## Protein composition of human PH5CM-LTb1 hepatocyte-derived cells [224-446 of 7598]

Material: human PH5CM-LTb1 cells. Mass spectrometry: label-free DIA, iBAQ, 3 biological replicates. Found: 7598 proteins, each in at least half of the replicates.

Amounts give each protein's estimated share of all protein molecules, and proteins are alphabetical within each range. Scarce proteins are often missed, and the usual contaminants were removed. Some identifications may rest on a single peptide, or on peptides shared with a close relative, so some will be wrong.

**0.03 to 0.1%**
ATP-citrate synthase (ACLY); Actin, cytoplasmic 2 (ACTG1); Alpha-actinin-4 (ACTN4); Neuroblast differentiation-associated protein AHNAK (AHNAK); Activator of 90 kDa heat shock protein ATPase homolog 1 (AHSA1); Aldo-keto reductase family 1 member B1 (AKR1B1); Fructose-bisphosphate aldolase C (ALDOC); Acidic leucine-rich nuclear phosphoprotein 32 family member A (ANP32A); Annexin A3 (ANXA3); Adenine phosphoribosyltransferase (APRT); Actin-related protein 2/3 complex subunit 4 (ARPC4); Bifunctional purine biosynthesis protein ATIC (ATIC); Sodium/potassium-transporting ATPase subunit alpha-1 (ATP1A1); ATP synthase F(0) complex subunit g, mitochondrial (ATP5MG); ATP synthase peripheral stalk subunit OSCP, mitochondrial (ATP5PO); Barrier-to-autointegration factor (BANF1); Mitotic checkpoint protein BUB3 (BUB3); Calnexin (CANX); Adenylyl cyclase-associated protein 1 (CAP1); F-actin-capping protein subunit alpha-1 (CAPZA1); F-actin-capping protein subunit beta (CAPZB); Chromobox protein homolog 3 (CBX3); T-complex protein 1 subunit epsilon (CCT5); T-complex protein 1 subunit zeta (CCT6A); T-complex protein 1 subunit eta (CCT7).
Calcineurin B homologous protein 1 (CHP1); Clathrin heavy chain 1 (CLTC); Calponin-3 (CNN3); Cytochrome c oxidase subunit 4 isoform 1, mitochondrial (COX4I1); Cytochrome c oxidase subunit 5B, mitochondrial (COX5B); Citrate synthase, mitochondrial (CS); Exportin-2 (CSE1L); Cathepsin D (CTSD); Src substrate cortactin (CTTN); Protein CutA (CUTA); Cytochrome c (CYCS); Dystroglycan 1 (DAG1); Spliceosome RNA helicase DDX39B (DDX39B); ATP-dependent RNA helicase DDX3X (DDX3X); ATP-dependent RNA helicase A (DHX9); Destrin (DSTN); Deoxyuridine 5'-triphosphate nucleotidohydrolase, mitochondrial (DUT); Dynein light chain roadblock-type 2 (DYNLRB2); 116 kDa U5 small nuclear ribonucleoprotein component (EFTUD2); Eukaryotic translation initiation factor 2 subunit 1 (EIF2S1); Eukaryotic translation initiation factor 2 subunit 3 (EIF2S3); Eukaryotic translation initiation factor 3 subunit G (EIF3G); Eukaryotic initiation factor 4A-III (EIF4A3); Eukaryotic translation initiation factor 4B (EIF4B); Eukaryotic translation initiation factor 4H (EIF4H).
Eukaryotic translation initiation factor 6 (EIF6); ELAV-like protein 1 (ELAVL1); Enhancer of rudimentary homolog (ERH); Endoplasmic reticulum resident protein 29 (ERP29); Ezrin (EZR); Fatty acid-binding protein 5 (FABP5); Ubiquitin-like FUBI-ribosomal protein eS30 fusion protein (FAU); Flap endonuclease 1 (FEN1); Peptidyl-prolyl cis-trans isomerase FKBP4 (FKBP4); Filamin-C (FLNC); Far upstream element-binding protein 1 (FUBP1); RNA-binding protein FUS (FUS); Ras GTPase-activating protein-binding protein 1 (G3BP1); Rab GDP dissociation inhibitor beta (GDI2); Lactoylglutathione lyase (GLO1); Aspartate aminotransferase, mitochondrial (GOT2); Glucose-6-phosphate isomerase (GPI); Glutathione S-transferase omega-1 (GSTO1); Adenosine 5'-monophosphoramidase HINT1 (HINT1); High mobility group protein HMG-I/HMG-Y (HMGA1); High mobility group protein B2 (HMGB2); Heterogeneous nuclear ribonucleoprotein A3 (HNRNPA3); Heterogeneous nuclear ribonucleoprotein D-like (HNRNPDL); Heterogeneous nuclear ribonucleoprotein F (HNRNPF); Heterogeneous nuclear ribonucleoprotein H3 (HNRNPH3).
Heterogeneous nuclear ribonucleoprotein L (HNRNPL); 3-hydroxyacyl-CoA dehydrogenase type-2 (HSD17B10); Putative endoplasmin-like protein (HSP90B2P); Heat shock 70 kDa protein 4 (HSPA4); Heat shock protein 105 kDa (HSPH1); Interleukin enhancer-binding factor 2 (ILF2); Inosine-5'-monophosphate dehydrogenase 2 (IMPDH2); Integrin beta-1 (ITGB1); Importin subunit beta-1 (KPNB1); Lamin-B1 (LMNB1); Lamin-B2 (LMNB2); U6 snRNA-associated Sm-like protein LSm3 (LSM3); Core histone macro-H2A.1 (MACROH2A1); Microtubule-associated protein RP/EB family member 1 (MAPRE1); S-adenosylmethionine synthase isoform type-2 (MAT2A); Matrin-3 (MATR3); Malate dehydrogenase, cytoplasmic (MDH1); Moesin (MSN); C-1-tetrahydrofolate synthase, cytoplasmic (MTHFD1); Myotrophin (MTPN); Myosin-9 (MYH9); Myosin light chain 6B (MYL6B); Nucleosome assembly protein 1-like 4 (NAP1L4); Ubiquitin-like protein NEDD8 (NEDD8); Nucleoside diphosphate kinase A (NME1).
Nuclear transport factor 2 (NUTF2); Protein disulfide-isomerase (P4HB); Pterin-4-alpha-carbinolamine dehydratase (PCBD1); Poly(rC)-binding protein 1 (PCBP1); Programmed cell death protein 5 (PDCD5); Protein disulfide-isomerase A4 (PDIA4); Protein disulfide-isomerase A6 (PDIA6); PDZ and LIM domain protein 1 (PDLIM1); 6-phosphogluconate dehydrogenase, decarboxylating (PGD); 6-phosphogluconolactonase (PGLS); D-3-phosphoglycerate dehydrogenase (PHGDH); Pyruvate kinase PKLR (PKLR); Group XIIB secretory phospholipase A2-like protein (PLA2G12B); Inorganic pyrophosphatase (PPA1); Peroxiredoxin-2 (PRDX2); Thioredoxin-dependent peroxide reductase, mitochondrial (PRDX3); Peroxiredoxin-5, mitochondrial (PRDX5); Glucosidase 2 subunit beta (PRKCSH); Proteasome subunit alpha type-1 (PSMA1); Proteasome subunit alpha type-4 (PSMA4); Proteasome subunit alpha type-5 (PSMA5); Proteasome subunit alpha type-7 (PSMA7); Proteasome subunit beta type-6 (PSMB6); Proteasome activator complex subunit 1 (PSME1); Polypyrimidine tract-binding protein 1 (PTBP1).
Prostaglandin E synthase 3 (PTGES3); Poly(U)-binding-splicing factor PUF60 (PUF60); Ras-related protein Rab-11A (RAB11A); UV excision repair protein RAD23 homolog B (RAD23B); Ran-specific GTPase-activating protein (RANBP1); Ras-related protein Rap-1b (RAP1B); Histone-binding protein RBBP4 (RBBP4); RNA-binding motif protein, X chromosome (RBMX); Transforming protein RhoA (RHOA); Large ribosomal subunit protein eL20 (RPL18A); Large ribosomal subunit protein eL32 (RPL32); Ribosomal protein eL42-like (RPL36AL); Large ribosomal subunit protein uL6 (RPL9); Dolichyl-diphosphooligosaccharide--protein glycosyltransferase subunit 1 (RPN1); Small ribosomal subunit protein uS12 (RPS23); Small ribosomal subunit protein eS27 (RPS27); Small ribosomal subunit protein uS14 (RPS29); RuvB-like 1 (RUVBL1); RuvB-like 2 (RUVBL2); Protein S100-A10 (S100A10); Protein S100-A11 (S100A11); SAP domain-containing ribonucleoprotein (SARNP); SERPINE1 mRNA-binding protein 1 (SERBP1); Splicing factor, proline- and glutamine-rich (SFPQ); SH3 domain-binding glutamic acid-rich-like protein 3 (SH3BGRL3).
Serine hydroxymethyltransferase, mitochondrial (SHMT2); Solute carrier family 25 member 3 (SLC25A3); Amino acid transporter heavy chain SLC3A2 (SLC3A2); Staphylococcal nuclease domain-containing protein 1 (SND1); U1 small nuclear ribonucleoprotein 70 kDa (SNRNP70); Small nuclear ribonucleoprotein Sm D1 (SNRPD1); Superoxide dismutase [Cu-Zn] (SOD1); Signal recognition particle 9 kDa protein (SRP9); Serine/arginine-rich splicing factor 6 (SRSF6); Stathmin (STMN1); Heterogeneous nuclear ribonucleoprotein Q (SYNCRIP); Transaldolase (TALDO1); Threonine--tRNA ligase 1, cytoplasmic (TARS1); Tax1-binding protein 3 (TAX1BP3); Tubulin-specific chaperone A (TBCA); Transcription elongation factor A protein 1 (TCEA1); T-complex protein 1 subunit alpha (TCP1); Lamina-associated polypeptide 2, isoforms beta/gamma (TMPO); Tropomyosin alpha-1 chain (TPM1); Transcription intermediary factor 1-beta (TRIM28); Tubulin beta-1 chain (TUBB1); Tubulin beta-6 chain (TUBB6); Thioredoxin domain-containing protein 17 (TXNDC17); Splicing factor U2AF 35 kDa subunit (U2AF1); Ubiquitin-like modifier-activating enzyme 1 (UBA1).
Ubiquitin-conjugating enzyme E2 D2 (UBE2D2); Ubiquitin carboxyl-terminal hydrolase isozyme L1 (UCHL1); Synaptic vesicle membrane protein VAT-1 homolog (VAT1); WD repeat-containing protein 1 (WDR1); X-ray repair cross-complementing protein 5 (XRCC5); 14-3-3 protein gamma (YWHAG); 14-3-3 protein eta (YWHAH).

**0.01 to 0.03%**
Actin-related protein 3 (ACTR3); THO complex subunit 4 (ALYREF); Annexin A6 (ANXA6); DNA repair nuclease/redox regulator APEX1 (APEX1); Actin-related protein 2/3 complex subunit 3 (ARPC3); ATP synthase peripheral stalk subunit d, mitochondrial (ATP5PD); Complement component 1 Q subcomponent-binding protein, mitochondrial (C1QBP); Calumenin (CALU); Caprin-1 (CAPRIN1); Calponin-2 (CNN2); Probable ATP-dependent RNA helicase DDX17 (DDX17); Nucleolar RNA helicase 2 (DDX21); DnaJ homolog subfamily B member 1 (DNAJB1); Enoyl-CoA hydratase, mitochondrial (ECHS1); Eukaryotic translation initiation factor 2 subunit 2 (EIF2S2); Eukaryotic translation initiation factor 3 subunit A (EIF3A); Eukaryotic translation initiation factor 3 subunit B (EIF3B); Elongin-C (ELOC); Fatty acid synthase (FASN); Histidine--tRNA ligase, cytoplasmic (HARS1); Heterogeneous nuclear ribonucleoprotein A/B (HNRNPAB); NAD(P)H dehydrogenase [quinone] 1 (NQO1); 28 kDa heat- and acid-stable phosphoprotein (PDAP1); Membrane-associated progesterone receptor component 2 (PGRMC2); Serine/threonine-protein phosphatase 2A 65 kDa regulatory subunit A alpha isoform (PPP2R1A); Proteasome subunit alpha type-6 (PSMA6); Proteasome subunit beta type-1 (PSMB1); 26S proteasome regulatory subunit 6A (PSMC3); 26S proteasome non-ATPase regulatory subunit 11 (PSMD11).
Proteasome activator complex subunit 3 (PSME3); Ras-related protein Rab-2A (RAB2A); RNA-binding protein 14 (RBM14); Small COPII coat GTPase SAR1A (SAR1A); Septin-2 (SEPTIN2); S-phase kinase-associated protein 1 (SKP1); Transferrin receptor protein 1 (TFRC); Tropomyosin alpha-3 chain (TPM3); SUMO-conjugating enzyme UBC9 (UBE2I); Ubiquitin-fold modifier 1 (UFM1); Vesicle-associated membrane protein-associated protein A (VAPA); Zyxin (ZYX).